# Protein content of rat heart measured by Zeno SWATH DIA (1 to 403 of 2019)

Fresh-frozen rat heart was digested into peptides and analysed by micro-flow liquid chromatography with data-independent acquisition (Zeno SWATH) on a ZenoTOF 7600. The same digest was injected repeatedly as part of a method comparison across rat organs, and proteins were quantified with DIA-NN.

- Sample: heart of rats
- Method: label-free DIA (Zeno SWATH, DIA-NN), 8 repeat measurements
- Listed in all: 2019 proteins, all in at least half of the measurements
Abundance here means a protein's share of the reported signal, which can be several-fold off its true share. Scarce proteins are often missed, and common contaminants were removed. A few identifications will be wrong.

| Gene | Protein name | Abundance (%) |
| --- | --- | --- |
| Tpm1 | Tropomyosin alpha-1 chain | 3.2 |
| Acta1 | Actin, alpha skeletal muscle | 1.9 |
| Slc25a4 | ADP/ATP translocase 1 | 1.7 |
| Idh2 | Isocitrate dehydrogenase [NADP], mitochondrial | 1.6 |
| Mdh2 | Malate dehydrogenase, mitochondrial | 1.6 |
| Atp5f1b | ATP synthase F(1) complex catalytic subunit beta, mitochondrial | 1.3 |
| Myh7 | Myosin-7 | 1.2 |
| Cycs | Cytochrome c, somatic | 1.2 |
| Atp5f1a | ATP synthase F(1) complex subunit alpha, mitochondrial | 1.1 |
| Ldhb | L-lactate dehydrogenase B chain | 1.1 |
| Alb | Albumin | 1 |
| Aco2 | Aconitate hydratase, mitochondrial | 1 |
| Hbb | Hemoglobin subunit beta-1 | 0.98 |
| Mt-co2 | Cytochrome c oxidase subunit 2 | 0.91 |
| Cox5a | Cytochrome c oxidase subunit 5A, mitochondrial | 0.9 |
| Myl2 | Myosin regulatory light chain 2, ventricular/cardiac muscle isoform | 0.89 |
| Fabp3 | Fatty acid-binding protein, heart | 0.88 |
| Dlat | Dihydrolipoyllysine-residue acetyltransferase component of pyruvate dehydrogenase complex, mitochondrial | 0.85 |
| Cox4i1 | Cytochrome c oxidase subunit 4 isoform 1, mitochondrial | 0.85 |
| Myl3 | Myosin light chain 3 | 0.82 |
| Atp2a2 | Sarcoplasmic/endoplasmic reticulum calcium ATPase 2 | 0.8 |
| Mdh1 | Malate dehydrogenase, cytoplasmic | 0.79 |
| Des | Desmin | 0.73 |
| Atp5pf | ATP synthase peripheral stalk subunit F6, mitochondrial | 0.72 |
| Cox6c2 | Cytochrome c oxidase subunit 6C-2 | 0.7 |
| Myh6 | Myosin-6 | 0.68 |
| Gapdh | Glyceraldehyde-3-phosphate dehydrogenase | 0.63 |
| Cox5b | Cytochrome c oxidase subunit 5B, mitochondrial | 0.63 |
| Acadl | Long-chain specific acyl-CoA dehydrogenase, mitochondrial | 0.62 |
| Uqcrc1 | Cytochrome b-c1 complex subunit 1, mitochondrial | 0.6 |
| Tnni3 | Troponin I, cardiac muscle | 0.59 |
| Atp5po | ATP synthase peripheral stalk subunit OSCP, mitochondrial | 0.57 |
| Atp5f1d | ATP synthase F(1) complex subunit delta, mitochondrial | 0.57 |
| Aldoa | Fructose-bisphosphate aldolase A | 0.56 |
| Etfa | Electron transfer flavoprotein subunit alpha, mitochondrial | 0.56 |
| Hspe1 | 10 kDa heat shock protein, mitochondrial | 0.56 |
| Vdac1 | Non-selective voltage-gated ion channel VDAC1 | 0.55 |
| Vdac2 | Non-selective voltage-gated ion channel VDAC2 | 0.53 |
| Cryab | Alpha-crystallin B chain | 0.52 |
| Acaa2 | 3-ketoacyl-CoA thiolase, mitochondrial | 0.51 |
| Ckm | Creatine kinase M-type | 0.5 |
| Cs | Citrate synthase, mitochondrial | 0.49 |
| Uqcrh | Cytochrome b-c1 complex subunit 6, mitochondrial | 0.48 |
| Got2 | Aspartate aminotransferase, mitochondrial | 0.47 |
| Ndufv2 | NADH dehydrogenase [ubiquinone] flavoprotein 2, mitochondrial | 0.46 |
| Ckmt2 | Creatine kinase S-type, mitochondrial | 0.45 |
| Atp5pd | ATP synthase peripheral stalk subunit d, mitochondrial | 0.45 |
| Slc25a3 | Solute carrier family 25 member 3 | 0.44 |
| Pgk1 | Phosphoglycerate kinase 1 | 0.44 |
| Tf | Serotransferrin | 0.43 |
| Dld | Dihydrolipoyl dehydrogenase, mitochondrial | 0.42 |
| Dlst | Dihydrolipoyllysine-residue succinyltransferase component of 2-oxoglutarate dehydrogenase complex, mitochondrial | 0.42 |
| A1i3 | Alpha-1-inhibitor 3 | 0.41 |
| P11517 | Hemoglobin subunit beta-2 | 0.4 |
| Hadha | Trifunctional enzyme subunit alpha, mitochondrial | 0.4 |
| Uqcrfs1 | Cytochrome b-c1 complex subunit Rieske, mitochondrial | 0.4 |
| Atp5me | ATP synthase F(0) complex subunit e, mitochondrial | 0.4 |
| Pdhb | Pyruvate dehydrogenase E1 component subunit beta, mitochondrial | 0.4 |
| Eno1 | Alpha-enolase | 0.39 |
| Pdha1 | Pyruvate dehydrogenase E1 component subunit alpha, somatic form, mitochondrial | 0.39 |
| Hadhb | Trifunctional enzyme subunit beta, mitochondrial | 0.38 |
| Mybpc3 | Myosin-binding protein C, cardiac-type | 0.38 |
| H2ac18 | Histone H2A type 2-A | 0.38 |
| Got1 | Aspartate aminotransferase, cytoplasmic | 0.37 |
| Acat1 | Acetyl-CoA acetyltransferase, mitochondrial | 0.37 |
| Etfb | Electron transfer flavoprotein subunit beta | 0.36 |
| Uqcrc2 | Cytochrome b-c1 complex subunit 2, mitochondrial | 0.36 |
| Ldha | L-lactate dehydrogenase A chain | 0.36 |
| Slc25a5 | ADP/ATP translocase 2 | 0.35 |
| Atp5f1c | ATP synthase F(1) complex subunit gamma, mitochondrial | 0.35 |
| Mb | Myoglobin | 0.35 |
| Tpi1 | Triosephosphate isomerase | 0.35 |
| Ndufs4 | NADH dehydrogenase [ubiquinone] iron-sulfur protein 4, mitochondrial | 0.35 |
| Tnnt2 | Troponin T, cardiac muscle | 0.34 |
| Ckb | Creatine kinase B-type | 0.34 |
| Hadh | Hydroxyacyl-coenzyme A dehydrogenase, mitochondrial | 0.34 |
| Hba1 | Hemoglobin subunit alpha-1/2 | 0.33 |
| P56571 | ES1 protein homolog, mitochondrial | 0.33 |
| Pkm | Pyruvate kinase PKM | 0.33 |
| Oxct1 | Succinyl-CoA:3-ketoacid coenzyme A transferase 1, mitochondrial | 0.33 |
| H4c2 | Histone H4 | 0.32 |
| Decr1 | 2,4-dienoyl-CoA reductase [(3E)-enoyl-CoA-producing], mitochondrial | 0.31 |
| Atp5mf | ATP synthase F(0) complex subunit f, mitochondrial | 0.31 |
| Fhl2 | Four and a half LIM domains protein 2 | 0.31 |
| Hspd1 | 60 kDa heat shock protein, mitochondrial | 0.31 |
| Suclg1 | Succinate--CoA ligase [ADP/GDP-forming] subunit alpha, mitochondrial | 0.31 |
| Ndufs6 | NADH dehydrogenase [ubiquinone] iron-sulfur protein 6, mitochondrial | 0.3 |
| Eci1 | Enoyl-CoA delta isomerase 1, mitochondrial | 0.29 |
| Ndufs1 | NADH-ubiquinone oxidoreductase 75 kDa subunit, mitochondrial | 0.29 |
| Fabp4 | Fatty acid-binding protein, adipocyte | 0.29 |
| Sdhb | Succinate dehydrogenase [ubiquinone] iron-sulfur subunit, mitochondrial | 0.28 |
| Acadm | Medium-chain specific acyl-CoA dehydrogenase, mitochondrial | 0.28 |
| Pygm | Glycogen phosphorylase, muscle form | 0.27 |
| Echs1 | Enoyl-CoA hydratase, mitochondrial | 0.26 |
| Lgals1 | Galectin-1 | 0.26 |
| Fh | Fumarate hydratase, mitochondrial | 0.26 |
| Vim | Vimentin | 0.25 |
| Ttr | Transthyretin | 0.25 |
| Csrp3 | Cysteine and glycine-rich protein 3 | 0.25 |
| Aldh6a1 | Methylmalonate-semialdehyde/malonate-semialdehyde dehydrogenase [acylating], mitochondrial | 0.25 |
| Acot2 | Acyl-coenzyme A thioesterase 2, mitochondrial | 0.25 |
| Pgam2 | Phosphoglycerate mutase 2 | 0.25 |
| Ak1 | Adenylate kinase isoenzyme 1 | 0.25 |
| Atp5pb | ATP synthase peripheral stalk subunit b, mitochondrial | 0.25 |
| Hspa9 | Stress-70 protein, mitochondrial | 0.24 |
| Acsl1 | Long-chain-fatty-acid--CoA ligase 1 | 0.24 |
| Crip2 | Cysteine-rich protein 2 | 0.24 |
| Hspa8 | Heat shock cognate 71 kDa protein | 0.24 |
| Nme2 | Nucleoside diphosphate kinase B | 0.23 |
| Sdha | Succinate dehydrogenase [ubiquinone] flavoprotein subunit, mitochondrial | 0.23 |
| Sod2 | Superoxide dismutase [Mn], mitochondrial | 0.23 |
| Serpina1 | Alpha-1-antiproteinase | 0.22 |
| Prdx3 | Thioredoxin-dependent peroxide reductase, mitochondrial | 0.22 |
| H2bc1 | Histone H2B type 1-A | 0.22 |
| Ndufa10 | NADH dehydrogenase [ubiquinone] 1 alpha subcomplex subunit 10, mitochondrial | 0.21 |
| H3-3b | Histone H3.3 | 0.21 |
| H1-4 | Histone H1.4 | 0.21 |
| Sod1 | Superoxide dismutase [Cu-Zn] | 0.21 |
| Acadvl | Very long-chain specific acyl-CoA dehydrogenase, mitochondrial | 0.2 |
| Ech1 | Delta(3,5)-Delta(2,4)-dienoyl-CoA isomerase, mitochondrial | 0.2 |
| Acads | Short-chain specific acyl-CoA dehydrogenase, mitochondrial | 0.19 |
| Casq2 | Calsequestrin-2 | 0.19 |
| Nexn | Nexilin | 0.19 |
| Ogdh | 2-oxoglutarate dehydrogenase complex component E1 | 0.18 |
| Cisd1 | CDGSH iron-sulfur domain-containing protein 1 | 0.18 |
| Serpina3l | Serine protease inhibitor A3L | 0.18 |
| Pebp1 | Phosphatidylethanolamine-binding protein 1 | 0.18 |
| Tufm | Elongation factor Tu, mitochondrial | 0.18 |
| Ywhae | 14-3-3 protein epsilon | 0.18 |
| Dbi | Acyl-CoA-binding protein | 0.18 |
| Q00715 | Histone H2B type 1 | 0.17 |
| Serpina3k | Serine protease inhibitor A3K | 0.17 |
| Prdx2 | Peroxiredoxin-2 | 0.17 |
| Cox7a2 | Cytochrome c oxidase subunit 7A2, mitochondrial | 0.17 |
| Phb1 | Prohibitin 1 | 0.17 |
| Prdx5 | Peroxiredoxin-5, mitochondrial | 0.16 |
| Ppia | Peptidyl-prolyl cis-trans isomerase A | 0.16 |
| Mt-atp8 | ATP synthase F(0) complex subunit 8 | 0.16 |
| Immt | MICOS complex subunit Mic60 | 0.16 |
| A1m | Alpha-1-macroglobulin | 0.16 |
| Aldh2 | Aldehyde dehydrogenase, mitochondrial | 0.16 |
| Ift80 | Intraflagellar transport protein 80 homolog | 0.16 |
| Hsp90ab1 | Heat shock protein HSP 90-beta | 0.16 |
| Uqcrq | Cytochrome b-c1 complex subunit 8 | 0.15 |
| Tubb4b | Tubulin beta-4B chain | 0.15 |
| Hspb6 | Heat shock protein beta-6 | 0.15 |
| Park7 | Parkinson disease protein 7 homolog | 0.15 |
| Apoa1 | Apolipoprotein A-I | 0.15 |
| Pln | Phospholamban | 0.15 |
| Flnc | Filamin-C | 0.15 |
| Pdlim5 | PDZ and LIM domain protein 5 | 0.15 |
| Atp5f1e | ATP synthase F(1) complex subunit epsilon, mitochondrial | 0.15 |
| Cavin1 | Caveolae-associated protein 1 | 0.14 |
| Hint1 | Adenosine 5'-monophosphoramidase HINT1 | 0.14 |
| Atp1a1 | Sodium/potassium-transporting ATPase subunit alpha-1 | 0.14 |
| Idh3g | Isocitrate dehydrogenase [NAD] subunit gamma 1, mitochondrial | 0.14 |
| Myl11 | Myosin regulatory light chain 11 | 0.14 |
| Col1a1 | Collagen alpha-1(I) chain | 0.13 |
| Etfdh | Electron transfer flavoprotein-ubiquinone oxidoreductase, mitochondrial | 0.13 |
| Akr1b1 | Aldo-keto reductase family 1 member B1 | 0.13 |
| Atp5mg | ATP synthase F(0) complex subunit g, mitochondrial | 0.13 |
| Ndufb1 | NADH dehydrogenase [ubiquinone] 1 beta subcomplex subunit 1 | 0.13 |
| Eci2 | Enoyl-CoA delta isomerase 2 | 0.13 |
| Mug1 | Murinoglobulin-1 | 0.12 |
| Tpm4 | Tropomyosin alpha-4 chain | 0.12 |
| Hsd17b10 | 3-hydroxyacyl-CoA dehydrogenase type-2 | 0.12 |
| Idh3a | Isocitrate dehydrogenase [NAD] subunit alpha, mitochondrial | 0.12 |
| Gulo | L-gulonolactone oxidase | 0.12 |
| Cd36 | Platelet glycoprotein 4 | 0.12 |
| Ndufs2 | NADH dehydrogenase [ubiquinone] iron-sulfur protein 2, mitochondrial | 0.12 |
| Tuba4a | Tubulin alpha-4A chain | 0.12 |
| Cav1 | Caveolin-1 | 0.12 |
| Mif | Macrophage migration inhibitory factor | 0.11 |
| Hsdl2 | Hydroxysteroid dehydrogenase-like protein 2 | 0.11 |
| C3 | Complement C3 | 0.11 |
| Prdx6 | Peroxiredoxin-6 | 0.11 |
| Prdx1 | Peroxiredoxin-1 | 0.11 |
| Txn | Thioredoxin | 0.11 |
| Gpx1 | Glutathione peroxidase 1 | 0.11 |
| Idh3B | Isocitrate dehydrogenase [NAD] subunit beta, mitochondrial | 0.1 |
| Sorbs2 | Sorbin and SH3 domain-containing protein 2 | 0.1 |
| Ivd | Isovaleryl-CoA dehydrogenase, mitochondrial | 0.1 |
| Acsf2 | Medium-chain acyl-CoA ligase ACSF2, mitochondrial | 0.1 |
| Hpx | Hemopexin | 0.1 |
| Actb/Actg1 | Actin, cytoplasmic 1 | 0.1 |
| Rplp2 | Large ribosomal subunit protein P2 | 0.099 |
| Rps27a | Ubiquitin-ribosomal protein eS31 fusion protein | 0.098 |
| Eno3 | Beta-enolase | 0.096 |
| Timm13 | Mitochondrial import inner membrane translocase subunit Tim13 | 0.096 |
| Dcn | Decorin | 0.094 |
| Mpc2 | Mitochondrial pyruvate carrier 2 | 0.094 |
| Eef2 | Elongation factor 2 | 0.093 |
| Eif5a | Eukaryotic translation initiation factor 5A-1 | 0.092 |
| Ahsg | Alpha-2-HS-glycoprotein | 0.091 |
| Plec | Plectin | 0.09 |
| Anxa6 | Annexin A6 | 0.09 |
| Ndufv3 | NADH dehydrogenase [ubiquinone] flavoprotein 3, mitochondrial | 0.089 |
| Hspb1 | Heat shock protein beta-1 | 0.089 |
| Vcl | Vinculin | 0.089 |
| Calm1/Calm2/Calm3 | Calmodulin-1 | 0.088 |
| Trmt10c | tRNA methyltransferase 10 homolog C | 0.086 |
| Atp5mk | ATP synthase F(0) complex subunit k, mitochondrial | 0.086 |
| Hk1 | Hexokinase-1 | 0.085 |
| Gpi | Glucose-6-phosphate isomerase | 0.085 |
| Lum | Lumican | 0.085 |
| Fetub | Fetuin-B | 0.085 |
| Apoe | Apolipoprotein E | 0.084 |
| C1qbp | Complement component 1 Q subcomponent-binding protein, mitochondrial | 0.084 |
| Ndufa9 | NADH dehydrogenase [ubiquinone] 1 alpha subcomplex subunit 9, mitochondrial | 0.083 |
| Fga | Fibrinogen alpha chain | 0.083 |
| Hprt1 | Hypoxanthine-guanine phosphoribosyltransferase | 0.083 |
| Hnrnpa2b1 | Heterogeneous nuclear ribonucleoproteins A2/B1 | 0.082 |
| Ca1 | Carbonic anhydrase 1 | 0.081 |
| Coq9 | Ubiquinone biosynthesis protein COQ9, mitochondrial | 0.081 |
| Smpx | Small muscular protein | 0.081 |
| Vdac3 | Non-selective voltage-gated ion channel VDAC3 | 0.081 |
| Ptms | Parathymosin | 0.08 |
| Nefm | Neurofilament medium polypeptide | 0.08 |
| Nppa | Natriuretic peptides A | 0.079 |
| Pygb | Glycogen phosphorylase, brain form | 0.079 |
| Crip1 | Cysteine-rich protein 1 | 0.079 |
| Rad50 | DNA repair protein RAD50 | 0.078 |
| Maoa | Amine oxidase [flavin-containing] A | 0.078 |
| Anxa5 | Annexin A5 | 0.078 |
| Fgb | Fibrinogen beta chain | 0.077 |
| Fam162a | Protein FAM162A | 0.077 |
| Gstm2 | Glutathione S-transferase Mu 2 | 0.076 |
| Myl6 | Myosin light polypeptide 6 | 0.076 |
| Fkbp1a | Peptidyl-prolyl cis-trans isomerase FKBP1A | 0.075 |
| Lmna | Prelamin-A/C | 0.075 |
| Hmgb1 | High mobility group protein B1 | 0.073 |
| Fah | Fumarylacetoacetase | 0.072 |
| Glud1 | Glutamate dehydrogenase 1, mitochondrial | 0.072 |
| Eef1a1 | Elongation factor 1-alpha 1 | 0.072 |
| Trap1 | Heat shock protein 75 kDa, mitochondrial | 0.071 |
| Cpt2 | Carnitine O-palmitoyltransferase 2, mitochondrial | 0.071 |
| Glo1 | Lactoylglutathione lyase | 0.071 |
| Actn4 | Alpha-actinin-4 | 0.071 |
| Myh9 | Myosin-9 | 0.07 |
| Slc25a11 | Mitochondrial 2-oxoglutarate/malate carrier protein | 0.069 |
| Pcca | Propionyl-CoA carboxylase alpha chain, mitochondrial | 0.069 |
| Phb2 | Prohibitin-2 | 0.069 |
| Pfkm | ATP-dependent 6-phosphofructokinase, muscle type | 0.069 |
| Fgg | Fibrinogen gamma chain | 0.068 |
| Rpl6 | Large ribosomal subunit protein eL6 | 0.068 |
| Ndufa5 | NADH dehydrogenase [ubiquinone] 1 alpha subcomplex subunit 5 | 0.068 |
| Pfn1 | Profilin-1 | 0.067 |
| Msn | Moesin | 0.067 |
| Apoa4 | Apolipoprotein A-IV | 0.066 |
| Bsg | Basigin | 0.064 |
| Pgm1 | Phosphoglucomutase-1 | 0.064 |
| Nid1 | Nidogen-1 | 0.063 |
| Cavin2 | Caveolae-associated protein 2 | 0.063 |
| Calb2 | Calretinin | 0.063 |
| Myl4 | Myosin light chain 4 | 0.063 |
| Mpc1 | Mitochondrial pyruvate carrier 1 | 0.062 |
| Selenbp1 | Methanethiol oxidase | 0.061 |
| Wdr1 | WD repeat-containing protein 1 | 0.06 |
| Crat | Carnitine O-acetyltransferase | 0.059 |
| H1-5 | Histone H1.5 | 0.058 |
| Tagln2 | Transgelin-2 | 0.058 |
| Tpt1 | Translationally-controlled tumor protein | 0.057 |
| Psme1 | Proteasome activator complex subunit 1 | 0.056 |
| Hspa5 | Endoplasmic reticulum chaperone BiP | 0.056 |
| Hp | Haptoglobin | 0.056 |
| Cbr1 | Carbonyl reductase [NADPH] 1 | 0.056 |
| Macrod1 | ADP-ribose glycohydrolase MACROD1 | 0.054 |
| Reep5 | Receptor expression-enhancing protein 5 | 0.054 |
| Crp | C-reactive protein | 0.054 |
| Ment | Protein MENT | 0.054 |
| Ca2 | Carbonic anhydrase 2 | 0.054 |
| Hspb2 | Heat shock protein beta-2 | 0.054 |
| Anxa2 | Annexin A2 | 0.053 |
| Pgam1 | Phosphoglycerate mutase 1 | 0.052 |
| Prdx4 | Peroxiredoxin-4 | 0.052 |
| Tpm3 | Tropomyosin alpha-3 chain | 0.052 |
| Capza2 | F-actin-capping protein subunit alpha-2 | 0.052 |
| Cfl1 | Cofilin-1 | 0.052 |
| Sptan1 | Spectrin alpha chain, non-erythrocytic 1 | 0.051 |
| Rps6 | Small ribosomal subunit protein eS6 | 0.05 |
| Apoa2 | Apolipoprotein A-II | 0.05 |
| Rhoa | Transforming protein RhoA | 0.05 |
| Hibadh | 3-hydroxyisobutyrate dehydrogenase, mitochondrial | 0.05 |
| Igh-1a | Ig gamma-2B chain C region | 0.05 |
| Myl1 | Myosin light chain 1/3, skeletal muscle isoform | 0.049 |
| Rps21 | Small ribosomal subunit protein eS21 | 0.049 |
| Tuba1c | Tubulin alpha-1C chain | 0.049 |
| Aprt | Adenine phosphoribosyltransferase | 0.049 |
| Rps12 | Small ribosomal subunit protein eS12 | 0.049 |
| Sdhd | Succinate dehydrogenase [ubiquinone] cytochrome b small subunit, mitochondrial | 0.049 |
| Bdh1 | D-beta-hydroxybutyrate dehydrogenase, mitochondrial | 0.049 |
| H1-0 | Histone H1.0 | 0.049 |
| Pdlim1 | PDZ and LIM domain protein 1 | 0.048 |
| Vcp | Transitional endoplasmic reticulum ATPase | 0.048 |
| Col1a2 | Collagen alpha-2(I) chain | 0.048 |
| Fabp5 | Fatty acid-binding protein 5 | 0.047 |
| Rps25 | Small ribosomal subunit protein eS25 | 0.047 |
| Rpl5 | Large ribosomal subunit protein uL18 | 0.047 |
| Fau | Small ribosomal subunit protein eS30 | 0.047 |
| Atp1b1 | Sodium/potassium-transporting ATPase subunit beta-1 | 0.046 |
| Eef1a2 | Elongation factor 1-alpha 2 | 0.046 |
| Tubb5 | Tubulin beta-5 chain | 0.046 |
| Atg101 | Autophagy-related protein 101 | 0.045 |
| Bckdha | 2-oxoisovalerate dehydrogenase subunit alpha, mitochondrial | 0.045 |
| Aifm1 | Apoptosis-inducing factor 1, mitochondrial | 0.045 |
| Fhl1 | Four and a half LIM domains protein 1 | 0.045 |
| Pik3r1 | Phosphatidylinositol 3-kinase regulatory subunit alpha | 0.044 |
| P4hb | Protein disulfide-isomerase | 0.044 |
| Ryr2 | Ryanodine receptor 2 | 0.043 |
| H2az1 | Histone H2A.Z | 0.043 |
| Cdk5rap3 | CDK5 regulatory subunit-associated protein 3 | 0.043 |
| Dpysl2 | Dihydropyrimidinase-related protein 2 | 0.043 |
| Tubb2a | Tubulin beta-2A chain | 0.043 |
| Dync1h1 | Cytoplasmic dynein 1 heavy chain 1 | 0.043 |
| Hspb7 | Heat shock protein beta-7 | 0.043 |
| Ak2 | Adenylate kinase 2, mitochondrial | 0.043 |
| Rac1 | Ras-related C3 botulinum toxin substrate 1 | 0.043 |
| Gdi2 | Rab GDP dissociation inhibitor beta | 0.043 |
| Ehd2 | EH domain-containing protein 2 | 0.043 |
| Ndrg2 | Protein NDRG2 | 0.042 |
| Ube2n | Ubiquitin-conjugating enzyme E2 N | 0.042 |
| Hnrnpk | Heterogeneous nuclear ribonucleoprotein K | 0.042 |
| Prorp | Mitochondrial ribonuclease P catalytic subunit | 0.042 |
| Gc | Vitamin D-binding protein | 0.041 |
| Tpm2 | Tropomyosin beta chain | 0.041 |
| Hnrnpa3 | Heterogeneous nuclear ribonucleoprotein A3 | 0.041 |
| Hspb8 | Heat shock protein beta-8 | 0.041 |
| Ddt | D-dopachrome decarboxylase | 0.04 |
| Ran | GTP-binding nuclear protein Ran | 0.04 |
| Vapa | Vesicle-associated membrane protein-associated protein A | 0.039 |
| Spg7 | Mitochondrial inner membrane m-AAA protease component paraplegin | 0.039 |
| Rps20 | Small ribosomal subunit protein uS10 | 0.039 |
| Hapln2 | Hyaluronan and proteoglycan link protein 2 | 0.039 |
| Pcmt1 | Protein-L-isoaspartate(D-aspartate) O-methyltransferase | 0.039 |
| Ywhaz | 14-3-3 protein zeta/delta | 0.039 |
| Cpt1b | Carnitine O-palmitoyltransferase 1, muscle isoform | 0.038 |
| Bcat2 | Branched-chain-amino-acid aminotransferase, mitochondrial | 0.038 |
| Coq8a | Atypical kinase COQ8A, mitochondrial | 0.038 |
| Mpst | 3-mercaptopyruvate sulfurtransferase | 0.038 |
| Dhrs4 | Dehydrogenase/reductase SDR family member 4 | 0.038 |
| Anxa3 | Annexin A3 | 0.038 |
| Psmd10 | 26S proteasome non-ATPase regulatory subunit 10 | 0.038 |
| Rab1A | Ras-related protein Rab-1A | 0.038 |
| Jup | Junction plakoglobin | 0.037 |
| Rps28 | Small ribosomal subunit protein eS28 | 0.037 |
| Gnai2 | Guanine nucleotide-binding protein G(i) subunit alpha-2 | 0.037 |
| Grpel1 | GrpE protein homolog 1, mitochondrial | 0.037 |
| Esd | S-formylglutathione hydrolase | 0.037 |
| Uba1 | Ubiquitin-like modifier-activating enzyme 1 | 0.037 |
| Rpl38 | Large ribosomal subunit protein eL38 | 0.037 |
| Samm50 | Sorting and assembly machinery component 50 homolog | 0.036 |
| Rps19 | Small ribosomal subunit protein eS19 | 0.036 |
| Rps3a | Small ribosomal subunit protein eS1 | 0.036 |
| Rpl4 | Large ribosomal subunit protein uL4 | 0.036 |
| Pccb | Propionyl-CoA carboxylase beta chain, mitochondrial | 0.036 |
| Timm9 | Mitochondrial import inner membrane translocase subunit Tim9 | 0.035 |
| Rpl12 | Large ribosomal subunit protein uL11 | 0.035 |
| Trim72 | Tripartite motif-containing protein 72 | 0.035 |
| Gja1 | Gap junction alpha-1 protein | 0.035 |
| Eef1d | Elongation factor 1-delta | 0.035 |
| Prkar1a | cAMP-dependent protein kinase type I-alpha regulatory subunit | 0.035 |
| Slc4a1 | Band 3 anion transport protein | 0.035 |
| Ces1c | Carboxylesterase 1C | 0.035 |
| Ywhag | 14-3-3 protein gamma | 0.034 |
| Rps8 | Small ribosomal subunit protein eS8 | 0.034 |
| Rpl23a | Large ribosomal subunit protein uL23 | 0.034 |
| Naxe | NAD(P)H-hydrate epimerase | 0.034 |
| Hnrnpu | Heterogeneous nuclear ribonucleoprotein U | 0.034 |
| Akr1c15 | Aldo-keto reductase family 1 member C15 | 0.034 |
| Rpl26 | Large ribosomal subunit protein uL24 | 0.034 |
| Rpl24 | Large ribosomal subunit protein eL24 | 0.034 |
| Eif4a2 | Eukaryotic initiation factor 4A-II | 0.033 |
| Rps13 | Small ribosomal subunit protein uS15 | 0.033 |
| Gda | Guanine deaminase | 0.033 |
| Serpinh1 | Serpin H1 | 0.033 |
| Vapb | Vesicle-associated membrane protein-associated protein B | 0.033 |
| Ak3 | GTP:AMP phosphotransferase AK3, mitochondrial | 0.033 |
| Gyg1 | Glycogenin-1 | 0.033 |
| Txnrd2 | Thioredoxin reductase 2, mitochondrial | 0.033 |
| Ccdc51 | Mitochondrial potassium channel | 0.032 |
| Sptbn2 | Spectrin beta chain, non-erythrocytic 2 | 0.032 |
| Tmod1 | Tropomodulin-1 | 0.032 |
| Afm | Afamin | 0.032 |
| Slmap | Sarcolemmal membrane-associated protein | 0.031 |
| Bcam | Basal cell adhesion molecule | 0.031 |
| Cavin4 | Caveolae-associated protein 4 | 0.031 |
| Pdk2 | [Pyruvate dehydrogenase (acetyl-transferring)] kinase isozyme 2, mitochondrial | 0.031 |
| Rpl9 | Large ribosomal subunit protein uL6 | 0.031 |
| Hrg | Histidine-rich glycoprotein | 0.031 |
| Lamb2 | Laminin subunit beta-2 | 0.031 |
| Ptgr2 | Prostaglandin reductase 2 | 0.031 |
| Mccc2 | Methylcrotonoyl-CoA carboxylase beta chain, mitochondrial | 0.031 |
| Scp2 | Sterol carrier protein 2 | 0.031 |
| Ndufa11 | NADH dehydrogenase [ubiquinone] 1 alpha subcomplex subunit 11 | 0.03 |
| Rap1b | Ras-related protein Rap-1b | 0.03 |
| Map4 | Microtubule-associated protein 4 | 0.03 |
| Cat | Catalase | 0.03 |
| Rpl22 | Large ribosomal subunit protein eL22 | 0.03 |
| Aldh4a1 | Delta-1-pyrroline-5-carboxylate dehydrogenase, mitochondrial | 0.03 |
| Slc25a20 | Mitochondrial carnitine/acylcarnitine carrier protein | 0.03 |
| Ehd1 | EH domain-containing protein 1 | 0.03 |
| Rps26 | Small ribosomal subunit protein eS26 | 0.03 |
| Rala | Ras-related protein Ral-A | 0.03 |

Sarcomeric proteins (tropomyosin, beta- and alpha-cardiac myosins, ventricular light chains, cardiac troponin I) and mitochondrial oxidative enzymes dominate, consistent with heavily mitochondrial cardiomyocytes; heart fatty-acid-binding protein and long-chain acyl-CoA dehydrogenase reflect fatty-acid oxidation. Albumin and hemoglobin come from blood retained in the tissue. Actin isoforms share most peptides, so the split between skeletal and cardiac actin is uncertain.